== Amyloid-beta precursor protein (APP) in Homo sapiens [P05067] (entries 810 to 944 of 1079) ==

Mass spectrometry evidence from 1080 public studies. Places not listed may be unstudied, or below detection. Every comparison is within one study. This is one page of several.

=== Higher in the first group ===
- human HEK293T cells | MG132 vs DMSO in complete medium | 3.4× (n=4)
- human HEK293T cells | MG132 vs DMSO in cysteine-free medium | 3× (n=4)
- lysosomes purified from human HEK293T cells | LYSET knockout vs wild type | 9.3× (n=3)
- human HepG2 cells | simvastatin (25 µM, 48 h) vs vehicle control | 3.4× (n=3, technical repeats)
- human HFFF-TERT fibroblasts | MG132 (from 2 h after infection) vs no MG132, in vaccinia virus infection at 12 h | 3.8× (n=3)
- laser-microdissected hippocampal neurons (CA1 and subiculum) from post-mortem human brain | tangle-bearing neurons from Alzheimer's disease vs control neurons | 2.9× (n=11)
- human HT-1080 fibrosarcoma cells | miR-940 overexpression vs control pre-miR transfection | 1.6× (n=4)
- human HT-1080 cells | PSTK knockout vs wild type, both treated with BSO | 1.8× (n=5)
- human HT29 colorectal cancer cells | PHD2 and GSTP1 double knockout vs control | 1.8× (n=3)
- human HT-29 colorectal adenocarcinoma cells | 25 µM mitragynine (24 h) vs DMSO vehicle | 1.7× (n=5)
- human HT-29 colorectal adenocarcinoma cells | 50 µM mitragynine (24 h) vs DMSO vehicle | 2.7× (n=5)
- human hTERT RPE-1 retinal pigment epithelial cells | ionizing radiation-induced senescence vs proliferating cells | 1.7× (n=4)
- human Huh7 hepatoma cells | 1 mM FAC vs untreated | 2× (n=4)
- human Huh7 hepatoma cells | 10 mM FAC vs untreated | 3.6× (n=4)
- human Huh7 hepatoma cells | 1 mM FAC with copper vs untreated | 2.1× (n=4)
- human Huh7 hepatoma cells | 10 mM FAC with copper vs untreated | 3.7× (n=4)
- proliferative early-passage human IMR90 lung fibroblasts | serum starvation (0.01% FBS, 1 day) vs complete medium | 1.6× (n=3)
- human iPSC-derived NGN2-induced glial-free excitatory neurons (igNeurons) differentiated from iPSCs | 9 days of differentiation vs undifferentiated iPSCs | 2.7× (n=3)
- human iPSC-derived NGN2-induced glial-free excitatory neurons (igNeurons) differentiated from iPSCs | day 40 neurons vs undifferentiated iPSCs | 2.9× (n=3)
- human induced pluripotent stem cells differentiated into keratinocytes in culture | day 17 of differentiation vs day 0 | 1.5× (n=5)
- human KOLF2.1J iPSCs differentiated into neurons in culture | day 21 of neuronal differentiation vs undifferentiated iPSCs | 1.6× (n=5)
- human KOLF2.1J iPSCs differentiated into neurons in culture | day 28 of neuronal differentiation vs undifferentiated iPSCs | 1.8× (n=5)
- human NGN3-inducible iPSC-derived neurons (NGN3m line) differentiated in culture | day 5 vs day 3 of doxycycline-induced NGN3 differentiation | 2.9× (n=3)
- human Ff-I01 iPSCs differentiated into hepatocyte-like cells in 2D culture | day 7 of differentiation vs day 0 iPSCs | 1.5× (n=3)
- human Ff-I01 iPSCs differentiated into hepatocyte-like cells in 2D culture | day 13 of differentiation vs day 0 iPSCs | 1.6× (n=3)
- human K029A melanoma cells | pitavastatin (24 h) vs DMSO, in BRAF-inhibitor resistant cells | 2.9× (n=3)
- human K029A melanoma cells | chronic BRAF-inhibitor resistant vs parental, both DMSO-treated | 9.7× (n=3)
- chronically BRAF-inhibitor adapted human K029A melanoma cells | pitavastatin (24 h) vs DMSO, in LacZ-expressing cells | 1.8× (n=3)
- lysosomes isolated by Lyso-IP from human K562 CRISPRi cells (total lysosomal extract) | ATP6V1E1 knockdown vs non-targeting control | 9.7× (n=3)
- immortalized human KM155C25 skeletal muscle satellite cells | differentiation day 1 (24 h) vs proliferating myoblasts (day -1) | 1.5× (n=3)
- immortalized human KM155C25 skeletal muscle satellite cells | differentiation day 4 (96 h) vs proliferating myoblasts (day -1) | 1.4× (n=3)
- liver tissue from patients with hepatocellular carcinoma | hepatocellular carcinoma tumor vs adjacent non-tumor tissue | 2× (n=124)
- human LNCaP cells grown in charcoal-stripped serum medium | 10 nM R1881 vs ethanol vehicle | 3.7× (n=3)
- human LUHMES cells differentiated towards neurons in culture | day 15 of differentiation vs day 0, wild type | 1.9× (n=3)
- human MCF10A cells | TGF-β1 (10 days) vs untreated | 1.5× (n=2)
- human MCF-7 breast cancer cells FACS-sorted from 3D spheroids | co-culture with neural progenitor cells vs spheroids alone | 1.4× (n=4)
- human MDA-MB-231 triple-negative breast cancer cells | cisplatin-resistant vs cisplatin-sensitive | 2.2× (n=3)
- human MDA-MB-231 triple-negative breast cancer cells | cisplatin-resistant vs cisplatin-sensitive | 1.9× (n=3)
- human MDA-MB-231 breast cancer cells | palbociclib (7 days) vs DMSO, in serum-containing medium | 3.1× (n=2)
- human MDA-MB-231 breast cancer cells | palbociclib (7 days) vs DMSO, serum-free medium for the last 24 h | 2× (n=3)
- human MDA-MB-231 breast cancer cells | 500 nM HSND80 (24 h) vs DMSO | 2.5× (n=4)
- human MDA-MB-231 breast cancer cells vs human MCF-10A breast epithelial cells | MDA-MB-231 triple-negative breast cancer cells vs non-tumorigenic MCF-10A cells | 3.3× (n=9)
- human MHH-ES-1 Ewing sarcoma cells with doxycycline-inducible EWSR1-FLI1 shRNA | doxycycline-induced EWSR1-FLI1 knockdown vs untreated | 1.6× (n=3)
- human MIA PaCa-2 pancreatic cancer cells | JPH203 plus MK-2206 vs JPH203 alone | 1.8× (n=3)
- human MIA PaCa-2 pancreatic cancer cells | hydroxychloroquine vs water control | 1.6× (n=3)
- human OCI-Ly18 diffuse large B cell lymphoma cells | EZH2 inhibitor vs DMSO | 1.6× (n=4)
- human OCI-Ly18 diffuse large B cell lymphoma cells | DOT1L inhibitor plus EZH2 inhibitor vs DMSO | 1.9× (n=4)
- human OMM2.5 uveal melanoma cells expressing Cas9 with a doxycycline-inducible CDS2 sgRNA | doxycycline-induced CDS2 knockout vs DMSO vehicle | 1.9× (n=3)
- human PANC-1 pancreatic cancer cells | PRLX-93936 (500 nM, 10 h) vs DMSO | 1.5× (n=3)
- human PC3 prostate cancer cells vs human RWPE-1 benign prostate epithelial cells | PC3 prostate cancer cells vs benign RWPE-1 cells, both in MEM | 2× (n=3)
- human PC3 cells | compound T (48 h) vs DMSO | 1.5× (n=3)
- laser-microdissected cells from formalin-fixed prostate tissue of a patient with signet ring cell carcinoma | signet ring carcinoma cells vs non-cancerous epithelial cells | 2× (n=3)
- in vitro differentiated human SGBS adipocytes | 10 µM TBBPA vs DMSO (8 days) | 2.2× (n=4)
- retinoic acid-differentiated human SH-SY5Y neuroblastoma cells | BCH-HSP-C01 vs DMSO vehicle, in AP4B1 wild type cells | 1.7× (n=6)
- retinoic acid-differentiated human SH-SY5Y neuroblastoma cells | BCH-HSP-C01 vs DMSO vehicle, in AP4B1 knockout cells | 1.7× (n=6)
- human SH-SY5Y neuroblastoma cells | differentiated vs undifferentiated, wild type | 2.1× (n=3)
- human SH-SY5Y neuroblastoma cells | retinoic acid in 10% FBS for 6 days vs undifferentiated | 1.7× (n=3)
- human SH-SY5Y neuroblastoma cells | differentiation for 10 days vs undifferentiated, wild type | 1.8× (n=3)
- human SK-HEP-1 hepatocellular carcinoma cells | 3D culture vs 2D culture | 2.8× (n=4)
- human SU-DHL-6 diffuse large B cell lymphoma cells | EZH2 inhibitor vs DMSO | 1.7× (n=4)
- post-mortem middle temporal lobe grey matter from human donors | early-onset Alzheimer's disease vs age-matched cognitively unimpaired younger controls | 2.4× (n=11)
- post-mortem middle temporal lobe grey matter from human donors | late-onset Alzheimer's disease vs age-matched cognitively unimpaired older controls | 1.8× (n=31)
- human TOV-112D ovarian cancer cells treated with transfection reagent | tRNALeu(TAA) transfection vs no tRNA, both with 100 nM camptothecin | 1.9× (n=3)
- small extracellular vesicles from human triple-negative breast cancer cells | chloroquine vs untreated | 1.9× (n=3)
- small extracellular vesicles from human triple-negative breast cancer cells | chloroquine vs untreated, both in MAP1LC3B knockout | 2.2× (n=2)
- human U2OS osteosarcoma cells | Nutlin-3a (24 h) vs DMSO, in parental cells | 1.5× (n=10)
- human U2OS osteosarcoma cells | Nutlin-3a (24 h) vs DMSO, in RFX7 knock-out cells | 1.7× (n=10)
- human UM-Chor1 chordoma cells expressing Cas9 | TBXT-inhibiting DARPin D4 vs control DARPin E3_5, both with non-targeting sgRNA | 2.5× (n=3)
- human UM-Chor1 chordoma cells expressing Cas9 | TBXT-inhibiting DARPin D4 vs control DARPin E3_5, both with IGFBP3 knockout | 1.9× (n=3)

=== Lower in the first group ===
- human 22Rv1 prostate cancer cells vs human RWPE-1 benign prostate epithelial cells | 22Rv1 prostate cancer cells vs benign RWPE-1 cells, both in MEM | 1.6× (n=3)
- human A549 lung carcinoma cells (lysate) | actinomycin D + nutlin-3a vs untreated | 1.7× (n=3)
- human A549 cells | PR8 virus with NS1 F103/M106 infection vs mock | 1.9× (n=6)
- human A549 lung epithelial cells | A. baumannii outer membrane vesicles (100 μg/ml, 3 h) vs PBS | 5.9× (n=5)
- human A549 cells | influenza A virus infection (18 h) vs mock | 2.3× (n=3)
- human A549-ACE2 cells | SARS-CoV-2 infection (24 h) vs mock | 3.1× (n=4)
- human A549-ACE2 cells | SARS-CoV-2 infection (24 h) vs uninfected | 1.8× (n=2)
- brain organoids derived from human induced pluripotent stem cells | prototypic OROV BeAn infection vs mock | 7.8× (n=3)
- brain organoids derived from human induced pluripotent stem cells | novel reassortant OROV infection vs mock | 4.4× (n=3)
- human Calu-3 cells | SARS-CoV-2 infection (24 h) vs mock | 2.1× (n=3)
- brain microvessels isolated from post-mortem human cortex | development group (neonates and infants) vs children and adults | 1.5× (n=10)
- cerebrospinal fluid from human donors | 0.1% blood spike-in vs no blood | 1.5× (n=4)
- cerebrospinal fluid from human donors | 1% blood spike-in vs no blood | 1.8× (n=4)
- conditioned basal media from primary human coronary artery smooth muscle cells | L37AY40A mutant anastellin (30 µM, 24 h) vs untreated | 4.9× (n=3)
- conditioned medium of human H1299 leader subpopulation cells vs conditioned medium of human H1299 follower subpopulation cells | leader vs follower subpopulation | 1.9× (n=4)
- adipocytes differentiated in culture from stromal vascular fraction cells of human subcutaneous adipose tissue | rosiglitazone vs solvent control | 1.8× (n=7)
- embryoid bodies differentiated from human hi12 iPSCs vs human hi12 induced pluripotent stem cells | embryoid bodies vs iPSCs | 1.5× (n=3)
- human HCT116 cells with auxin-inducible degron-tagged UPF1 | auxin-induced UPF1 depletion (24 h) vs DMSO | 1.5× (n=4)
- crude chromatin fraction of human HEK293 cells | heat shock vs control | 2.4× (n=3)
- mitochondria isolated from human HEK293 cells | GTPBP8 knockout vs wild type | 1.5× (n=3)
- human HEK293 cells | BI03058451 (1 µM, 24 h) vs DMSO | 3.4× (n=3)
- human HEK293 cells | cycloheximide (100 µg/ml, 24 h) vs DMSO | 3.2× (n=3)
- human HEK293 cells | CC-885 (1 µM, 24 h) vs DMSO | 3× (n=3)
- human HEK293 cells | COX6B1 knockout vs wild type | 1.7× (n=3)
- human HEK293 wild-type cells | hypoxia (1% O2, 1 week) vs normoxia (21% O2) | 1.5× (n=3)
- human HEK cells with inducible His-tagged SPG7 | doxycycline-induced SPG7 E409Q vs uninduced (DMSO) | 1.5× (n=5)
- human HEK293T cells | OX40L overexpression vs wild type | 1.9× (n=4)
- human HEK293T cells | NDUFAF4 knockout vs wild type | 1.6× (n=3)
- human HEK293T cells | NDUFB10 knockout vs wild type | 1.6× (n=3)
- AIFM1 complex size-exclusion fractions (100-200 kDa) of lysates from human HEK293T cells | AIFM1 knockout vs wild type | quantified only in Wild type (n=4)
- human HEK293T cells | MLN4924 vs DMSO in complete medium | 2.1× (n=4)
- human HEK293T cells | MLN4924 vs DMSO in cysteine-free medium | 1.7× (n=4)
- human HEK293T cells | cysteine-free vs cysteine-containing medium, LRRC58 siRNA | 1.7× (n=3)
- human hematopoietic stem cells cultured ex vivo | day 11 vs day 7 of culture | quantified only in Day 7 (n=4)
- culture medium of differentiated human HepaRG cells | 10 µM tebufenpyrad vs DMSO solvent control, 24 h | 2.8× (n=3)
- human induced pluripotent stem cells undergoing hepatogenic differentiation | day 12 of HC3X differentiation vs day 0 undifferentiated | 2.1× (n=4)
- 3D spheroids of primary human hepatocytes | serum-free substitute vs fetal bovine serum at seeding, 3 weeks culture | 2.2× (n=4)
- human HepG2 hepatoma cells | diclofenac plus interleukin-6 vs interleukin-6 alone | 1.8× (n=3)
- human HepG2 hepatoma cells | diclofenac vs DMSO vehicle | 3× (n=3)
- human HFF-1 foreskin fibroblast cells | monkeypox virus infection (24 h) vs mock infection (24 h) | quantified only in mock 24 h (n=5)
- human HFFF-TERT fibroblasts | vaccinia virus 8 h vs 18 h mock | 1.6× (n=3)
- human HFFF-TERT fibroblasts | vaccinia virus 12 h vs 18 h mock | 2.6× (n=3)
- human HFFF-TERT fibroblasts | vaccinia virus 18 h vs 18 h mock | 3× (n=3)
- human HFFF-TERT fibroblasts, cell-surface glycoprotein enrichment | vaccinia virus infection (18 h) vs mock | 2.5× (n=2)
- human HFFF-TERT telomerase-immortalised foreskin fibroblasts | MVA infection (4 h) vs mock-infected | 2.2× (n=2)
- human HFFF-TERT telomerase-immortalised foreskin fibroblasts | MVA infection (8 h) vs mock-infected | 3.3× (n=2)
- human HFFF-TERT telomerase-immortalised foreskin fibroblasts | MVA infection (12 h) vs mock-infected | 4.5× (n=2)
- human HFFF-TERT telomerase-immortalised foreskin fibroblasts | MVA infection (18 h) vs mock-infected | 4.1× (n=2)
- human HFFF-TERT telomerase-immortalised foreskin fibroblasts | MVA infection with cytosine arabinoside (18 h) vs mock-infected | 2.3× (n=2)
- human HL-60 acute myeloid leukemia cells | venetoclax-azacitidine resistant subline vs parental | 1.5× (n=4)
- human HL-60 clone 15 cells | sodium butyrate (0.5 mM, 5 days) vs undifferentiated | 2× (n=4)
- human HL-60 clone 15 cells | sodium butyrate plus IL-5 (5 days) vs undifferentiated | 2.2× (n=4)
- human HMC3 microglial cells | narciclasine (24 h) vs DMSO | 3.9× (n=3)
- human Huh7 hepatoma cells | MERS-CoV infection (24 h) vs mock | 2.1× (n=3)
- secretome (conditioned medium) of human Huh-7 cells | 5 uM alpha-amanitin (24 h) vs DMSO control | 1.9× (n=2)
- human Huh7.5 hepatoma cells transduced with lentivirus | Zika virus infection vs mock, in empty-vector control cells | quantified only in control mock (n=4)
- human Huh7.5 hepatoma cells transduced with lentivirus | dengue virus 2 infection vs mock, in empty-vector control cells | 3.3× (n=5)
- proliferative early-passage human IMR90 lung fibroblasts | hydrogen peroxide (2 h, lysed 24 h later) vs untreated | 1.6× (n=3)
- induced hepatocytes differentiated from human iPSCs in culture vs human induced pluripotent stem cells | induced hepatocytes vs iPSCs, both control | 2.6× (n=5)
- H9 human embryonic stem cells differentiating into induced neurons by NGN2 induction | day 1 vs day 0 of neuronal differentiation | 2.6× (n=2)
- H9 human embryonic stem cells differentiating into induced neurons by NGN2 induction | day 2 vs day 0 of neuronal differentiation | 3.6× (n=2)
- H9 human embryonic stem cells differentiating into induced neurons by NGN2 induction | day 4 vs day 0 of neuronal differentiation | 3.8× (n=2)
- H9 human embryonic stem cells differentiating into induced neurons by NGN2 induction | day 6 vs day 0 of neuronal differentiation | 3.8× (n=2); this study has 3 more such comparisons
- small extracellular vesicles from the supernatant of human iPSC-derived astrocytes | TNFα and IL-1β stimulation (14 days) vs unstimulated | 2.3× (n=5)
- human KOLF2.1J iPSCs differentiated into neurons in culture | day 3 of neuronal differentiation vs undifferentiated iPSCs | 2.6× (n=5)
- human NGN3-inducible iPSC-derived neurons (NGN3m line) differentiated in culture | day 1 vs day 0 of doxycycline-induced NGN3 differentiation | 2.8× (n=3)